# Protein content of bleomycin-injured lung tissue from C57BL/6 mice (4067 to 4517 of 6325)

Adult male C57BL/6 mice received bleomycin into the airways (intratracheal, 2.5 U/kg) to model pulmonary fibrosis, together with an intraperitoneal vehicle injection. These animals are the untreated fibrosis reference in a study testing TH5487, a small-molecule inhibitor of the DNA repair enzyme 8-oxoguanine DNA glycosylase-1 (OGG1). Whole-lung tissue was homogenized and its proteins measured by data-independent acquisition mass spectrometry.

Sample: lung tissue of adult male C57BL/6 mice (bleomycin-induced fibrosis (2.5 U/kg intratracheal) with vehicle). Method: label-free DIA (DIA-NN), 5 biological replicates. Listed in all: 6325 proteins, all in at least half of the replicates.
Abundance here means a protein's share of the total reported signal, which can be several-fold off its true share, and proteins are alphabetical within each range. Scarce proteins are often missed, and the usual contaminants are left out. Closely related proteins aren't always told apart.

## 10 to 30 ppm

| Symbol | Accession |
| --- | --- |
| Abca5 | Q8K448 |
| Abcb1a | P21447 |
| Abcc1 | O35379 |
| Acsl3 | Q9CZW4 |
| Adcy9 | P51830 |
| Adipoq | Q60994 |
| Adrb2 | P18762 |
| Aftph | Q80WT5 |
| Akap9 | Q70FJ1 |
| Akt3 | Q9WUA6 |
| Alg1 | Q921Q3 |
| Alox5 | P48999 |
| Ano10 | Q8BH79 |
| Apaf1 | O88879 |
| Arb2a | Q3TNH5 |
| Arfgef1 | G3X9K3 |
| Arhgap21 | Q6DFV3 |
| Arhgap6 | O54834 |
| Arih2 | Q9Z1K6 |
| Arl15 | Q8BGR6 |
| Armh3 | Q6PD19 |
| Arrdc1 | Q99KN1 |
| Arsa | P50428 |
| Ascc3 | E9PZJ8 |
| Aspn | Q99MQ4 |
| Atg16l1 | Q8C0J2 |
| Atg5 | Q99J83 |
| Atp2b2 | Q9R0K7 |
| Atp6ap1 | Q9R1Q9 |
| Atp9a/Atp9b | O70228 |
| Atrx | Q61687 |
| B4galt1 | P15535 |
| Babam1 | Q3UI43 |
| Bag2 | Q91YN9 |
| Bak1 | O08734 |
| Bcl10 | Q9Z0H7 |
| Bet1 | O35623 |
| Ca13 | Q9D6N1 |
| Cab39l | Q9DB16 |
| Calcoco1 | Q8CGU1 |
| Casp6 | O08738 |
| Cc2d1a | Q8K1A6 |
| Ccnd1 | P25322 |
| Cd109 | Q8R422 |
| Cd68 | P31996 |
| Cda | P56389 |
| Cebpz | P53569 |
| Ces1f | Q91WU0 |
| Cfap298 | Q8BL95 |
| Chchd4 | Q8VEA4 |
| Chkb | O55229 |
| Chm | Q9QXG2 |
| Chmp3 | Q9CQ10 |
| Clec3b | P43025 |
| Cln5 | Q3UMW8 |
| Cnot7 | Q60809 |
| Cnst | Q8CBC4 |
| Cog3 | Q8CI04 |
| Cog7 | Q3UM29 |
| Col18a1 | P39061 |
| Coq7 | P97478 |
| Cox15 | Q8BJ03 |
| Cpsf4 | Q8BQZ5 |
| Cpsf7 | Q8BTV2 |
| Cpt1b | Q924X2 |
| Creld1 | Q91XD7 |
| Crtc3 | Q91X84 |
| Crym | O54983 |
| Cth | Q8VCN5 |
| Ctnnbl1 | Q9CWL8 |
| Ctu2 | Q3U308 |
| Cul4b | A2A432 |
| Cutc | Q9D8X1 |
| Cyp39a1 | Q9JKJ9 |
| Cyp4v2 | Q9DBW0 |
| Dbr1 | Q923B1 |
| Dctn5 | Q9QZB9 |
| Dgka | O88673 |
| Dhfr | P00375 |
| Dhodh | O35435 |
| Dhx32 | Q8BZS9 |
| Dip2a | Q8BWT5 |
| Dip2c | E9PWR4 |
| Dlg3 | P70175 |
| Dnajc7 | Q9QYI3 |
| Dnase2 | P56542 |
| Dnmt1 | P13864 |
| Dpagt1 | P42867 |
| Dph5 | Q9CWQ0 |
| Dpp9 | Q8BVG4 |
| Dpy30 | Q99LT0 |
| Dtna | Q9D2N4 |
| Dynlrb2 | Q9DAJ5 |
| Ear2 | P97425 |
| Egln1 | Q91YE3 |
| Ehhadh | Q9DBM2 |
| Eif2d | Q61211 |
| Eif4ebp2 | P70445 |
| Elf1 | Q60775 |
| Enah | Q03173 |
| Entpd2 | O55026 |
| Epb41l1 | Q9Z2H5 |
| Epb41l3 | Q9WV92 |
| Ephb4 | P54761 |
| Eps8 | Q08509 |
| Ergic3 | Q9CQE7 |
| Eri3 | Q8C460 |
| Erich3 | F6QRE9 |
| Erlin1 | Q91X78 |
| Exosc3 | Q7TQK4 |
| Exosc5 | Q9CRA8 |
| Exosc7 | Q9D0M0 |
| F10 | O88947 |
| F8a1 | Q00558 |
| Fads3 | Q9JJE7 |
| Fahd1 | Q8R0F8 |
| Fahd2a | Q3TC72 |
| Fam151b | D3YUE4 |
| Fam221a | Q8C790 |
| Fcgrt | Q61559 |
| Fer1l4 | A3KGK3 |
| Fhip2a | Q8CDM8 |
| Filip1l | Q6P6L0 |
| Frmd8 | Q3UFK8 |
| Ftl1 | P29391 |
| Fyb1 | O35601 |
| Gabarapl2 | P60521 |
| Gabpb1 | Q00420 |
| Galc | P54818 |
| Gamt | O35969 |
| Gas6 | Q61592 |
| Gatad2b | Q8VHR5 |
| Ggcx | Q9QYC7 |
| Gigyf2 | Q6Y7W8 |
| Gimap8 | Q75N62 |
| Golga4 | Q91VW5 |
| Golga5 | Q9QYE6 |
| Gpatch8 | A2A6A1 |
| Gpm6a | P35802 |
| Gtf2b | P62915 |
| H2-Aa | P01910 |
| Hbs1l | Q69ZS7 |
| Hdac4 | Q6NZM9 |
| Hint3 | Q9CPS6 |
| Hras | Q61411 |
| Hsd17b7 | O88736 |
| Hspa14 | Q99M31 |
| Htatip2 | Q9Z2G9 |
| Igkv17-127 | A0A075B5J9 |
| Igkv9-124 | A0A075B5K2 |
| Iglc2/Iglc3 | P01844 |
| Ikbip | Q9DBZ1 |
| Ikbkb | O88351 |
| Ints1 | Q6P4S8 |
| Itfg1 | Q99KW9 |
| Itgal | P24063 |
| Itgb4 | A2A863 |
| Itpr2 | Q9Z329 |
| Jmjd6 | Q9ERI5 |
| Kct2 | Q8K201 |
| Kif21a | Q9QXL2 |
| Klc3 | Q91W40 |
| Kyat1 | Q8BTY1 |
| Lactb | Q9EP89 |
| Lamb3 | Q61087 |
| Larp4b | Q6A0A2 |
| Lars2 | Q8VDC0 |
| Lmf2 | Q8C3X8 |
| Lmtk2 | Q3TYD6 |
| Lox | P28301 |
| Loxl2 | P58022 |
| Lrch3 | Q8BVU0 |
| Lrrfip2 | Q91WK0 |
| Lrrk2 | Q5S006 |
| Lrrn4 | P59383 |
| Lsm4 | Q9QXA5 |
| Luc7l | Q9CYI4 |
| Ly75 | Q60767 |
| Mad2l1 | Q9Z1B5 |
| Maged2 | Q9ER67 |
| Magi1 | Q6RHR9 |
| Map4k3 | Q99JP0 |
| Mapk12 | O08911 |
| Mapre3 | Q6PER3 |
| Mark2 | Q05512 |
| Mark3 | Q03141 |
| Mcee | Q9D1I5 |
| Me3 | Q8BMF3 |
| Meak7 | Q8K0P3 |
| Mecp2 | Q9Z2D6 |
| Mertk | Q60805 |
| Mettl1 | Q9Z120 |
| Mettl2 | Q8BMK1 |
| MGI:1917841 | Q9CYI0 |
| MGI:1925941 | Q8VE95 |
| Mideas | E9Q2I4 |
| Mif4gd | Q3UBZ5 |
| Mill2 | Q8HWE5 |
| Mmp9 | P41245 |
| Mnat1 | P51949 |
| Mndal | D0QMC3 |
| Mocs1 | Q5RKZ7 |
| Mon1b | Q8BMQ8 |
| Mrpl37 | Q921S7 |
| Mrpl39 | Q9JKF7 |
| Mrpl4 | Q9DCU6 |
| Mrps15 | Q9DC71 |
| Mrps30 | Q9D0G0 |
| Mrps5 | Q99N87 |
| Mrps6 | P58064 |
| Msrb3 | Q8BU85 |
| Mtm1 | Q9Z2C5 |
| Mtmr1 | Q9Z2C4 |
| Mtmr6 | Q8VE11 |
| Myo1f | P70248 |
| Myo5b | P21271 |
| Naa10 | Q9QY36 |
| Naa30 | Q8CES0 |
| Nbeal1 | E9PYP2 |
| Ncam1 | P13595 |
| Ncf1 | Q09014 |
| Ncln | Q8VCM8 |
| Ncoa5 | Q91W39 |
| Nde1 | Q9CZA6 |
| Nelfa | Q8BG30 |
| Nelfe | P19426 |
| Nfs1 | Q9Z1J3 |
| Nme3 | Q9WV85 |
| Nr3c1 | P06537 |
| Ntn1 | O09118 |
| Nubp2 | Q9R061 |
| Nudt19 | P11930 |
| Nufip2 | Q5F2E7 |
| Nup133 | Q8R0G9 |
| Nup155 | Q99P88 |
| Nup50 | Q9JIH2 |
| Nup88 | Q8CEC0 |
| Oas3 | Q8VI93 |
| Oasl1 | Q8VI94 |
| Obsl1 | D3YYU8 |
| Ogfod3 | Q9D136 |
| Olfml3 | Q8BK62 |
| Optn | Q8K3K8 |
| Osbpl6 | Q8BXR9 |
| Osmr | O70458 |
| P01878 | P01878 |
| P3h3 | Q8CG70 |
| Pacs2 | Q3V3Q7 |
| Pacsin3 | Q99JB8 |
| Pals2 | Q9JLB0 |
| Pank4 | Q80YV4 |
| Parn | Q8VDG3 |
| Parp1 | P11103 |
| Pbx1 | P41778 |
| Pcnt | P48725 |
| Pde12 | Q3TIU4 |
| Pdp1 | Q3UV70 |
| Pdpk1 | Q9Z2A0 |
| Pex14 | Q9R0A0 |
| Phactr1 | Q2M3X8 |
| Phkb | Q7TSH2 |
| Pih1d1 | Q9CQJ2 |
| Pip4k2c | Q91XU3 |
| Pitpnc1 | Q8K4R4 |
| Pitpnm1 | O35954 |
| Plaur | P35456 |
| Plcb1 | Q9Z1B3 |
| Plcl1 | Q3USB7 |
| Plcl2 | Q8K394 |
| Pld1 | Q9Z280 |
| Plekhf2 | Q91WB4 |
| Plscr3 | Q9JIZ9 |
| Pnpt1 | Q8K1R3 |
| Pofut2 | Q8VHI3 |
| Poglut2 | Q9JHP7 |
| Polk | Q9QUG2 |
| Polr2g | P62488 |
| Ppfia1 | B2RXQ2 |
| Ppil2 | Q9D787 |
| Ppp1r13l | Q5I1X5 |
| Ppp4r1 | Q8K2V1 |
| Prcc | Q9EQC8 |
| Prkd3 | Q8K1Y2 |
| Psen2 | Q61144 |
| Pstpip1 | P97814 |
| Ptk2b | Q9QVP9 |
| Ptpn14 | Q62130 |
| Ptpn9 | O35239 |
| Ptprk | P35822 |
| Pxdn | Q3UQ28 |
| Rab3a | P63011 |
| Rab3gap1 | Q80UJ7 |
| Rab3gap2 | Q8BMG7 |
| Rabepk | Q8VCH5 |
| Ramac | Q9CQY2 |
| Rap2c | Q8BU31 |
| Rassf2 | Q8BMS9 |
| Rbck1 | Q9WUB0 |
| Rbm10 | Q99KG3 |
| Rbm15 | Q0VBL3 |
| Rbm47 | Q91WT8 |
| Rbsn | Q80Y56 |
| Rcc1 | Q8VE37 |
| Reck | Q9Z0J1 |
| Reep3 | Q99KK1 |
| Rel | P15307 |
| Rgl2 | Q61193 |
| Rilpl1 | Q9JJC6 |
| Rin2 | Q9D684 |
| Riok3 | Q9DBU3 |
| Ripk3 | Q9QZL0 |
| Rnf14 | Q9JI90 |
| Rpa1 | Q8VEE4 |
| Rps29 | P62274 |
| Rrp9 | Q91WM3 |
| Rtf1 | A2AQ19 |
| Rtkn2 | Q14B46 |
| Rtn4ip1 | Q924D0 |
| Rtn4rl2 | Q7M6Z0 |
| S100a16 | Q9D708 |
| Sap18 | O55128 |
| Scyl2 | Q8CFE4 |
| Sdr39u1 | Q5M8N4 |
| Selenom | Q8VHC3 |
| Selenoo | Q9DBC0 |
| Serinc3 | Q9QZI9 |
| Serpina10 | Q8R121 |
| Sfr1 | Q8BP27 |
| Sgcb | P82349 |
| Sh2d3c | Q9QZS8 |
| Slc27a3 | O88561 |
| Slc30a9 | Q5IRJ6 |
| Slc35f6 | Q8VE96 |
| Slc44a1 | Q6X893 |
| Slc4a1ap | E9PX68 |
| Slc6a2 | O55192 |
| Slc7a6os | Q7TPE5 |
| Slfn1 | Q9Z0I7 |
| Slirp | Q9D8T7 |
| Smad1/Smad5 | P70340 |
| Smarca5 | Q91ZW3 |
| Smg9 | Q9DB90 |
| Smndc1 | Q8BGT7 |
| Smpdl3a | P70158 |
| Snap47 | Q8R570 |
| Snrpb2 | Q9CQI7 |
| Snrpe | P62305 |
| Snx30 | Q8CE50 |
| Sorbs2 | Q3UTJ2 |
| Sowahc | Q8C0J6 |
| Specc1 | Q5SXY1 |
| Sphk1 | Q8CI15 |
| Spryd4 | Q91WK1 |
| Sptbn2 | Q68FG2 |
| Srr | Q9QZX7 |
| Ssc5d | Q8BV57 |
| Ssh3 | Q8K330 |
| Ssrp1 | Q08943 |
| St3gal4 | Q91Y74 |
| Stag2 | O35638 |
| Stard13 | Q923Q2 |
| Stat5a/Stat5b | P42230 |
| Steap3 | Q8CI59 |
| Stk11 | Q9WTK7 |
| Stk39 | Q9Z1W9 |
| Stx5 | Q8K1E0 |
| Susd2 | Q9DBX3 |
| Syne1 | Q6ZWR6 |
| Synpo2 | Q91YE8 |
| Sytl4 | Q9R0Q1 |
| Tab1 | Q8CF89 |
| Tacc2 | Q9JJG0 |
| Tamm41 | Q3TUH1 |
| Tanc2 | A2A690 |
| Taok1 | Q5F2E8 |
| Tatdn1 | Q6P8M1 |
| Tax1bp1 | Q3UKC1 |
| Tbck | Q8BM85 |
| Tbpl1 | P62340 |
| Tbxas1 | P36423 |
| Tcf25 | Q8R3L2 |
| Tep1 | P97499 |
| Tgfbrap1 | Q3UR70 |
| Tgs1 | Q923W1 |
| Tha1 | Q6XPS7 |
| Thg1l | Q9CY52 |
| Thnsl2 | Q80W22 |
| Tia1 | P52912 |
| Timp2 | P25785 |
| Tle3 | Q08122 |
| Tmcc3 | Q8R310 |
| Tmem175 | Q9CXY1 |
| Tmem214 | Q8BM55 |
| Tmem222 | Q8BVA2 |
| Tmem263 | Q9DAM7 |
| Tnnc1 | P19123 |
| Tnnt2 | P50752 |
| Tor2a | Q8R1J9 |
| Tp53bp1 | P70399 |
| Tp53bp2 | Q8CG79 |
| Tppp | Q7TQD2 |
| Trim56 | Q80VI1 |
| Trim72 | Q1XH17 |
| Trio | Q0KL02 |
| Trip11 | E9Q512 |
| Trmt112 | Q9DCG9 |
| Trmt6 | Q8CE96 |
| Tspan6 | O70401 |
| Tsr1 | Q5SWD9 |
| Tsr2 | Q8C8T8 |
| Tssc4 | Q9JHE7 |
| Ttc1 | Q91Z38 |
| Ttc9 | Q3V038 |
| Ttr | P07309 |
| U2af1 | Q9D883 |
| Ubash3b | Q8BGG7 |
| Ube2j1 | Q9JJZ4 |
| Ube2l6 | Q9QZU9 |
| Ube2z | Q3UE37 |
| Ubl7 | Q91W67 |
| Ubr3 | Q5U430 |
| Ubxn7 | Q6P5G6 |
| Uevld | Q3U1V6 |
| Upf2 | A2AT37 |
| Uros | P51163 |
| Vamp2 | P63044 |
| Vav2 | Q60992 |
| Vill | Q91YD6 |
| Vipas39 | Q8BGQ1 |
| Virma | A2AIV2 |
| Vkorc1 | Q9CRC0 |
| Vps33b | P59016 |
| Vps37a | Q8CHS8 |
| Vps8 | Q0P5W1 |
| Wapl | Q65Z40 |
| Washc1 | Q8VDD8 |
| Wdr44 | Q6NVE8 |
| Wdr45b | Q9CR39 |
| Wdr48 | Q8BH57 |
| Wdr82 | Q8BFQ4 |
| Wipf2 | Q6PEV3 |
| Wipf3 | P0C7L0 |
| Xaf1 | Q5NBU8 |
| Xpot | Q9CRT8 |
| Xrcc5 | P27641 |
| Zc3h14 | Q8BJ05 |
| Zcchc8 | Q9CYA6 |
| Zdhhc5 | Q8VDZ4 |
| Znf638 | Q61464 |
| Znrd2 | P56873 |
| Zpr1 | Q62384 |